**Aqr – RNA helicase aquarius in Mus musculus**

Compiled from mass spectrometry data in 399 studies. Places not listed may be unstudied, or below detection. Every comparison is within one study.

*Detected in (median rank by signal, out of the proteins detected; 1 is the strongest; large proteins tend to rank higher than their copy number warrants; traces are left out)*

- activated CD4+ T cells | rank 280 of 4600 (2 studies, 230 to 330)
- NSC-34 cells | rank 450 of 6300 (1 study)
- N9 microglia | rank 470 of 6300 (1 study)
- MH22a cells | rank 490 of 6300 (1 study)
- activated B cells | rank 820 of 7800 (2 studies, 760 to 880)
- ML-1 cells | rank 840 of 7000 (1 study)
- embryo head | rank 880 of 7400 (1 study)
- retinal progenitor cells | rank 720 of 4700 (1 study)
- bone marrow inflammatory monocytes | rank 880 of 6700 (1 study)
- T cells | rank 870 of 6100 (3 studies, 640 to 2500)
- Th2 cells | rank 1000 of 7200 (2 studies, 840 to 1100)
- blood progenitor cells | rank 1100 of 8300 (1 study)
- lymph node T cells | rank 1000 of 7000 (1 study)
- anterior presomitic mesoderm | rank 1100 of 7500 (1 study)
- somites | rank 1100 of 7500 (1 study)
- lung adenocarcinoma cells | rank 960 of 5500 (1 study)
- spermatocytes | rank 1100 of 7000 (1 study)
- spleen B cells | rank 1000 of 5900 (2 studies, 1000 to 1100)
- B cells | rank 1100 of 6000 (3 studies, 600 to 1200)
- forebrain excitatory neurons | rank 960 of 4700 (1 study)
- posterior presomitic mesoderm | rank 1200 of 7400 (1 study)
- leukemia stem cells | rank 1100 of 6100 (2 studies, 750 to 1500)
- gastruloids | rank 1000 of 5000 (1 study)
- Ba/F3 cells | rank 1000 of 4900 (3 studies, 900 to 1400)
- head | rank 1100 of 5800 (1 study)
- B16-F10 cells | rank 1300 of 7400 (1 study)
- AML cells | rank 1200 of 5600 (1 study)
- naive CD4+ T cells | rank 1000 of 3800 (3 studies, 650 to 1300)
- hepatoma cells | rank 1500 of 8600 (1 study)
- cortical astrocytes | rank 1300 of 6500 (1 study)
- C2C12 cells | rank 1300 of 6100 (2 studies, 300 to 2200)
- naive CD8+ T cells | rank 1100 of 4700 (2 studies, 1000 to 1200)
- spermatogonia | rank 1300 of 5900 (2 studies, 1000 to 1500)
- Hoxb8 progenitor cells | rank 1100 of 4800 (1 study)
- CD4+ T cells | rank 1400 of 7100 (7 studies, 500 to 2500)
- kidney medullary cells | rank 1100 of 4200 (1 study)
- glomeruli | rank 1700 of 9700 (1 study)
- cytotoxic T cells | rank 1400 of 6600 (5 studies, 1400 to 1500)
- mIMCD-3 cells | rank 1200 of 5100 (2 studies, 1100 to 1400)
- cortical neurons (Mus musculus with West Nile virus) | rank 1200 of 4800 (1 study)
- fibroblasts | rank 1400 of 6400 (2 studies, 1400 to 1500)
- spinal cord neural stem cells | rank 1300 of 5400 (1 study)
- CGR8 cells | rank 1400 of 6000 (1 study)
- colon epithelium (Mus musculus with Citrobacter rodentium) | rank 1500 of 6300 (1 study)
- MutuDC cells | rank 1500 of 6400 (1 study)
- bone marrow pro/pre-B cells | rank 1200 of 4200 (1 study)
- Th17 cells | rank 1300 of 4600 (2 studies, 630 to 2000)
- neocortex | rank 1400 of 5100 (1 study)
- activated T cells | rank 930 of 2300 (1 study)
- J774A.1 cells | rank 1500 of 5900 (1 study)
- lineage-negative bone marrow cells | rank 1300 of 4000 (1 study)
- immortalized macrophages | rank 1400 of 4900 (1 study)
- T-cell blasts | rank 1300 of 4100 (1 study)
- round spermatids | rank 1700 of 7000 (1 study)
- muscle stem cells | rank 1600 of 5900 (2 studies, 1400 to 1700)
- embryonic stem cells | rank 1500 of 5000 (24 studies, middle half 1100 to 1900)
- natural killer cells | rank 1400 of 4600 (1 study)
- induced regulatory T cells | rank 1300 of 3800 (1 study)
- inhibitory forebrain neurons | rank 1300 of 3800 (1 study)
- MEF cells | rank 1600 of 5100 (1 study)
- CD8+ T cells | rank 1800 of 6600 (13 studies, middle half 1200 to 2000)
- iKras PDAC cells | rank 1600 of 5100 (1 study)
- pancreas | rank 2000 of 7900 (1 study)
- Hoxb8-derived neutrophils | rank 1400 of 3900 (1 study)
- pancreatic epithelial cells | rank 1600 of 5400 (1 study)
- forebrain | rank 2000 of 7600 (1 study)
- hematopoietic progenitor cells | rank 1800 of 6600 (1 study)
- activated splenocytes | rank 1600 of 5000 (1 study)
- immortalized bone marrow-derived macrophages | rank 1600 of 5100 (3 studies, 1300 to 2000)
- IMG microglial cells | rank 2000 of 7700 (2 studies, 1500 to 2600)
- bone marrow | rank 1900 of 6200 (3 studies, 1800 to 2500)
- kidney glomerulus | rank 2200 of 8800 (1 study)
- spinal cord stem cell cultures | rank 1700 of 4900 (1 study)
- E0771 cells | rank 1800 of 6000 (1 study)
- spleen T cells | rank 1400 of 3300 (1 study)
- LLC cells | rank 1800 of 5500 (1 study)
- liver sinusoidal endothelial cells | rank 2000 of 6500 (1 study)
- blastocyst | rank 1600 of 4400 (3 studies, 1600 to 2900)
- neuroblastoma tumor | rank 2300 of 8200 (2 studies, 1900 to 2600)
- liver endothelial cells | rank 1600 of 4100 (1 study)
- LM3 cells | rank 2000 of 5800 (1 study)
- intestinal epithelial cells | rank 2200 of 7300 (1 study)
- thymus | rank 2300 of 7800 (3 studies, 2100 to 2400)
- cortical thymic epithelial cells | rank 1400 of 2900 (1 study)
- preCFU-E bone marrow progenitors | rank 1700 of 4400 (1 study)
- hepatocytes | rank 2100 of 6600 (3 studies, 1700 to 4500)
- marginal zone B cells | rank 1900 of 4900 (1 study)
- splenic marginal zone B cells | rank 1900 of 4900 (1 study)
- γδT17 cells | rank 2100 of 6100 (1 study)
- pluripotent stem cells | rank 2200 of 7000 (1 study)
- alveolar macrophages | rank 1700 of 4000 (1 study)
- podocytes | rank 2000 of 5500 (2 studies)
- BV-2 cells | rank 2100 of 6200 (3 studies, 1900 to 3600)
- astrocytes | rank 2100 of 6200 (1 study)
- preosteoclasts | rank 2000 of 5600 (1 study)
- spleen | rank 2200 of 6600 (11 studies, middle half 2100 to 2500)
- CLU177 cells | rank 1800 of 4100 (1 study)
- pre-B cells | rank 1500 of 3100 (1 study)
- colon epithelial cells | rank 2100 of 5800 (4 studies, 1400 to 3100)
- NIH-3T3 cells | rank 2000 of 5300 (6 studies, 1600 to 3100)
- testis | rank 2300 of 6600 (6 studies, 1400 to 3400)
- embryo | rank 2100 of 5400 (2 studies, 1100 to 3000)
- lung neutrophils | rank 1800 of 4200 (1 study)
- glomerular endothelial cells | rank 1800 of 4000 (1 study)
- intestinal organoids | rank 2100 of 5300 (2 studies, 1800 to 2400)
- Neuro-2a cells | rank 2400 of 6900 (3 studies, 1400 to 2600)
- subcutaneous adipose tissue | rank 2700 of 8700 (1 study)
- MIN6 cells | rank 2700 of 8300 (1 study)
- spinal cord macrophages | rank 2700 of 8400 (1 study)
- AML12 cells | rank 2200 of 5800 (2 studies, 2000 to 2400)
- visceral adipose tissue | rank 2800 of 8700 (1 study)
- bone marrow neutrophils | rank 1900 of 4000 (3 studies, 1600 to 2300)
- mini-oocytes | rank 2300 of 6000 (1 study)
- microglia | rank 2300 of 6100 (8 studies, middle half 1900 to 2400)
- BMA3.1A7 cells | rank 2200 of 5500 (1 study)
- paw skin | rank 2500 of 6900 (2 studies)
- diaphragm | rank 2400 of 6100 (1 study)
- Pfa1 cells | rank 1900 of 4100 (1 study)
- RAW264.7 cells | rank 2200 of 5300 (3 studies, 2000 to 2300)
- striatum | rank 2900 of 8800 (1 study)
- bEnd.3 cells | rank 2300 of 5600 (1 study)
- embryonic fibroblasts | rank 2500 of 6400 (19 studies, middle half 2000 to 2900)
- osteoclasts | rank 1800 of 3400 (1 study)
- Hoxb8-FL cells | rank 1600 of 2600 (1 study)
- GT1-7 cells | rank 2100 of 4200 (1 study)
- lung tumor | rank 2200 of 5000 (2 studies, 1400 to 3100)
- brown adipose tissue | rank 2500 of 6300 (2 studies, 2400 to 2600)
- small cell lung cancer cells | rank 2400 of 5700 (1 study)
- B16 cells | rank 2400 of 5600 (1 study)
- neural stem cells | rank 2000 of 4000 (3 studies, 1600 to 3000)
- ileum | rank 2500 of 6100 (1 study)
- mesangial cells | rank 1900 of 3500 (1 study)
- primary myoblasts | rank 2300 of 5000 (2 studies, 1400 to 3100)
- primary neurons | rank 3100 of 9200 (1 study)
- blood basophils | rank 2000 of 3700 (1 study)
- ovary | rank 2700 of 6900 (2 studies, 2500 to 2900)
- bone marrow monocytes | rank 2100 of 4100 (1 study)
- small intestine epithelium | rank 2300 of 4900 (1 study)
- gonadal white adipocytes | rank 2900 of 7600 (1 study)
- back skin | rank 2000 of 3600 (1 study)
- tail tendon | rank 1600 of 2300 (1 study)
- morula | rank 2200 of 4300 (2 studies, 2100 to 2300)
- Y1 cells | rank 2000 of 3400 (1 study)
- cortical GFP-negative cells | rank 2300 of 4700 (1 study)
- muscle satellite cells | rank 1800 of 2700 (1 study)
- neural retina | rank 2700 of 6200 (2 studies, 2600 to 2800)
- colon (Mus musculus with Citrobacter rodentium) | rank 2300 of 4700 (1 study)
- glomerulus | rank 2200 of 4200 (3 studies, 1700 to 2800)
- colon | rank 3200 of 8800 (3 studies, 2500 to 3700)
- proximal colon | rank 2700 of 5900 (1 study)
- bone marrow-derived macrophages | rank 2700 of 6200 (7 studies, 1000 to 4100)
- cardiac outflow tract | rank 2700 of 6200 (1 study)
- retina | rank 2700 of 6100 (5 studies, 2100 to 4800)
- blood myeloid cells | rank 2700 of 6000 (1 study)
- Paneth cells | rank 2400 of 4600 (1 study)
- forepaw | rank 2100 of 3500 (1 study)
- hippocampus | rank 2700 of 5600 (4 studies, 2600 to 4300)
- jejunum | rank 3100 of 7600 (2 studies, 2400 to 3800)
- distal colon | rank 2800 of 6000 (1 study)
- small intestine | rank 2800 of 6000 (2 studies, 2500 to 3100)
- fetal liver HSPCs | rank 2200 of 3800 (1 study)
- Paneth cells (Mus musculus with Salmonella enterica) | rank 2500 of 4600 (1 study)
- tenocytes | rank 2900 of 6200 (1 study)
- stomach | rank 3300 of 7700 (3 studies, 2700 to 4600)
- brain endothelial cells | rank 3000 of 6400 (2 studies, 2900 to 3200)
- peritoneal mast cells | rank 2600 of 4700 (1 study)
- lung | rank 3100 of 6300 (13 studies, middle half 2600 to 3700)
- forearm bone | rank 3100 of 6400 (1 study)
- preMegE bone marrow progenitors | rank 2500 of 4200 (1 study)
- cardiomyocytes | rank 2900 of 5500 (1 study)
- pancreatic islets | rank 3300 of 7200 (4 studies, 2200 to 3600)
- cortical neurons | rank 3000 of 5800 (6 studies, 1200 to 3800)
- liver | rank 3100 of 6000 (31 studies, middle half 2400 to 3700)
- Hepa 1-6 cells | rank 3500 of 7800 (1 study)
- lung fibroblasts | rank 3400 of 7100 (1 study)
- gastric epithelial cells | rank 2700 of 4400 (1 study)
- full-grown oocytes | rank 2600 of 4200 (1 study)
- pancreatic cancer organoids | rank 2900 of 5100 (1 study)
- heart | rank 3100 of 5900 (6 studies, 620 to 3400)
- heart left ventricle | rank 2900 of 5000 (1 study)
- adipose tissue | rank 3300 of 6500 (1 study)
- late 2-cell embryo | rank 3000 of 5200 (2 studies, 2900 to 3100)
- thoracic aorta | rank 3700 of 7900 (1 study)
- calvaria | rank 2800 of 4600 (1 study)
- kidney | rank 3200 of 5800 (12 studies, middle half 2500 to 3300)
- large intestine | rank 3600 of 7300 (1 study)
- macrophages | rank 3100 of 5500 (2 studies, 2900 to 3400)
- skeletal muscle | rank 3700 of 7500 (2 studies, 3600 to 3800)
- embryonic cerebral cortex | rank 3300 of 6200 (2 studies, 3300 to 3400)
- brain | rank 3700 of 7500 (10 studies, middle half 3100 to 4100)
- intestine | rank 3800 of 7600 (3 studies, 3000 to 4500)
- cerebral cortex | rank 3600 of 6700 (4 studies, 1100 to 4600)
- cerebellum | rank 3500 of 6600 (5 studies, 2800 to 4300)
- late 1-cell embryo | rank 3200 of 5200 (2 studies, 3100 to 3300)
- MII oocytes | rank 3200 of 5200 (2 studies, 2900 to 3600)
- femur | rank 3500 of 6200 (1 study)
- cancer-associated fibroblasts | rank 3300 of 5500 (1 study)
- peritoneal macrophages | rank 3800 of 6800 (1 study)
- pancreatic cancer cells | rank 4000 of 7100 (1 study)
- liver-recruited macrophages | rank 3200 of 4600 (1 study)
- pericytes | rank 3400 of 5000 (1 study)
- splenic red pulp macrophages | rank 3800 of 6400 (1 study)
- subcutaneous white adipose tissue | rank 4000 of 7100 (2 studies, 3900 to 4100)
- pelvis | rank 3800 of 6100 (1 study)
- peritoneal exudate cells | rank 3300 of 4700 (1 study)
- cultured microglia | rank 4100 of 7000 (1 study)
- epididymal white adipose tissue | rank 4000 of 6700 (2 studies, 3700 to 4400)
- thalamus | rank 4600 of 8800 (1 study)
- sciatic nerve | rank 4200 of 7100 (2 studies, 4100 to 4300)
- dorsal root ganglion | rank 4700 of 8800 (2 studies, 4300 to 5100)
- gonadal adipose tissue | rank 4200 of 6400 (1 study)
- kidney tubules | rank 4100 of 6100 (2 studies, 3800 to 4500)
- hippocampal neurons | rank 4600 of 7300 (2 studies, 4300 to 4900)

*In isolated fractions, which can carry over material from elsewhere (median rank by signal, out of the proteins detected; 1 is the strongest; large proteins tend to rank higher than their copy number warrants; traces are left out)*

- liver, pericentric heterochromatin | rank 300 of 2100 (1 study)
- early differentiated embryonic stem cells, chromatin | rank 540 of 4200 (1 study)
- embryonic stem cells, nuclear extract | rank 500 of 3200 (2 studies, 410 to 590)
- C2C12 cells, nucleus | rank 680 of 5800 (1 study)
- liver, nucleus | rank 490 of 2800 (1 study)
- forebrain excitatory neurons, nucleus | rank 440 of 2100 (1 study)
- embryonic stem cells, chromatin | rank 610 of 3900 (4 studies, 400 to 1000)
- epiblast stem cells, chromatin | rank 650 of 4000 (1 study)
- pluripotent stem cells, chromatin | rank 790 of 5600 (1 study)
- brain, nucleus | rank 590 of 3100 (1 study)
- embryonic fibroblasts, chromatin gradient fraction 2 | rank 470 of 1900 (1 study)
- leptotene/zygotene spermatocytes, chromatin | rank 440 of 1700 (1 study)
- stem cells, chromatin | rank 750 of 4600 (1 study)
- brain, pericentric heterochromatin | rank 590 of 2800 (1 study)
- J774 macrophages, light membranes | rank 630 of 3100 (1 study)
- pachytene/diplotene/diakinesis spermatocytes, chromatin | rank 560 of 2000 (1 study)
- embryonic stem cells, nucleus | rank 1100 of 6700 (1 study)
- iKras PDAC cells, RNA-bound proteins (OOPS interface) | rank 710 of 2600 (1 study)
- mesothelial cells, membranes | rank 1300 of 6000 (1 study)
- pancreas, soluble fraction | rank 1200 of 4000 (1 study)

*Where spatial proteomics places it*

- nucleus | liver, RAW264.7 cells
- nucleus, non-chromatin | E14TG2a cells

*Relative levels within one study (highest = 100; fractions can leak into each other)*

- blastocyst 100, morula 57, 8-cell embryo 48, MII oocytes 36, down to late 1-cell embryo 26
- microglia 100, BV-2 cells 44, cultured microglia 25
- bone marrow 100, spleen 84, small intestine 71, lung 56, down to gonadal adipose tissue 31
- paw skin 100, dorsal root ganglion 43, sciatic nerve 31, dorsal spinal cord 24
- fractions of neural stem cells: nucleus 100, cytosol 36, whole 27
- fractions of 4T1 cells: small extracellular vesicles 100, blebbisomes 65, large extracellular vesicles 42, 2800 g pellet 42

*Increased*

- mouse embryonic fibroblasts and early iPSC colonies during reprogramming with Yamanaka factors | CYLD-deficient vs wild-type, day 4 of reprogramming | 1.5x (n=3)
- distant normal liver tissue of mice with hepatocellular carcinoma | HCC recurrence vs no recurrence | 1.5x (n=7)
- oocyte-like cells (mini-oocytes) induced in culture from mouse embryonic stem cells vs fully grown oocytes collected from ovaries of mice | 4F mini-oocytes (day 21) vs in vivo fully grown oocytes | 1.9x (n=3)
- oocyte-like cells (mini-oocytes) induced in culture from mouse embryonic stem cells vs fully grown oocytes collected from ovaries of mice | 8F mini-oocytes (day 21) vs in vivo fully grown oocytes | 1.9x (n=3)
- retina of mice | Ddx41 KI/KI knock-in vs wild type | 1.6x (n=3)

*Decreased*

- mouse EPP2 pancreatic cancer cells with doxycycline-induced Cas9 | 50 nM rapamycin (40 h) vs DMSO in Ctu1 knockout cells | 1.6x (n=5)
- inguinal white adipose tissue of adult male C57BL/6J mice | high-fat diet-induced obesity vs chow-fed control | 2.6x (n=5)
- mini-gut organoids grown from mouse Lgr5+ intestinal stem cells in Matrigel | differentiated enterocyte-like state (Wnt inhibition with IWP-2) vs crypt-like state (Wnt stimulation with CHIR99021) | 1.5x (n=3)
- mini-gut organoids grown in Matrigel from mouse Lgr5+ intestinal stem cells | differentiated (Wnt inhibition, IWP-2) vs crypt-like (Wnt stimulation, CHIR99021) | 1.5x (n=3)
- cultured primary mouse mast cells | IL-4 vs untreated | 2.3x (n=4)
- cultured primary mouse mast cells | IgE and IL-4 vs untreated | 2x (n=4)
- cultured primary mouse mast cells | IL-4 and IL-33 vs untreated | 1.6x (n=4)

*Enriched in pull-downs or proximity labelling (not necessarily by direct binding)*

- RNA-bound peptides from brain cells of 12-week-old wild-type and R6/2 Huntington's disease model mice | UV cross-linked vs non-cross-linked, wild type | 8x (n=5)
- streptavidin pull-downs of BirA*-fusion proximity labeling in mouse embryonic fibroblasts (MEFs) | BirA*-Roquin-1 pull-down vs BirA* alone | 910x (n=4)
- EU-RNA click-chemistry pull-downs from mouse embryonic stem cells | EU-labelled vs no-EU control, 6 h of NANOG degradation | quantified only in EU 6 h (n=3)
- streptavidin pull-downs from mouse embryonic stem cells | mTurbo-RBM7 (10 min biotin) vs untagged cells (10 min biotin) | quantified only in RBM7 10 min (n=3)
- chromatin immunoprecipitates from formaldehyde-crosslinked lung of C57BL/6N mice | BMAL1 pull-down vs IgG control, ZT7 | quantified only in BMAL1 ZT7 (n=3)
- oligo-dT pull-downs of mRNA-bound proteins from mouse mIMCD-3 cells | UV-crosslinked vs non-crosslinked oligo-dT pull-down, normoxia | 2.7x (n=4)
- oligo-dT pull-downs of mRNA-bound proteins from mouse mIMCD-3 cells | UV-crosslinked vs non-crosslinked oligo-dT pull-down, hypoxia | 2.3x (n=3)
- co-immunoprecipitations from mouse N2A cells expressing HA-tagged human SFPQ variants or empty vector | wild-type SFPQ pull-down vs empty vector | 2.8x (n=4)
- co-immunoprecipitations from mouse N2A cells expressing HA-tagged human SFPQ variants or empty vector | altSFPQ pull-down vs empty vector | 2.4x (n=4)
- streptavidin pull-downs with biotinylated RNA oligonucleotides from lysate of mouse NSC-34 cells | Biotin-pd7SK pull-down vs scrambled Biotin-scr control | 8x (n=3)
- anti-DDX41 or IgG immunoprecipitates from mouse retina | anti-DDX41 pull-down from wild-type vs IgG control pull-down | 2x (n=4)
- anti-KLF5 and control IgG immunoprecipitations from mouse trophoblast stem cells | KLF5 antibody pull-down vs IgG control | 4.2x (n=3)

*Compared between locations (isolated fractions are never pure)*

- Mus musculus | brain capillary fraction vs whole brain lysate | 3.1x higher (n=4)
- Mus musculus | GFP-positive interneurons vs GFP-negative cells, both sham | 2.2x lower (n=6)
- fractions of E14 mouse embryonic stem cells | nuclear extract vs cytosolic fraction | 4.3x higher (n=2)
- Mus musculus nuclear extract | kidney vs liver, ZT4 | 2.3x lower (n=3)
- Mus musculus nuclear extract | kidney vs liver, ZT7 | 2.2x lower (n=3)
- Mus musculus | liver vs brain | 1.5x higher (n=2)
- Mus musculus | liver vs brain | 1.3x higher (n=2)
- Mus musculus nuclear extract | lung vs liver, ZT7 | 1.6x lower (n=3)
- mouse neural stem cells | nucleus vs whole cell input | 3.8x higher (n=4)
- mouse neural stem cells | nucleus vs cytosol | 2.8x higher (n=4)
- Mus musculus | preCFU-E vs preMegE, both wild type | 2.1x higher (n=3)
- Mus musculus | outer nuclear layer vs photoreceptor segments, in control mice | 2.3x higher (n=6)
- Mus musculus T-cell blasts | exosomes vs parental cell lysate | 3x lower (n=3)